== PC 20:2 ==

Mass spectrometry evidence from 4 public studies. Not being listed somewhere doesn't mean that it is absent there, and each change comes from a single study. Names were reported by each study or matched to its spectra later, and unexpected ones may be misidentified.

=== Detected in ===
skeletal muscle (Danio rerio) [1 study]
blood plasma (Homo sapiens) [1 study]
kidney (Mus musculus) [1 study]
supraspinatus muscle (Rattus norvegicus) [1 study]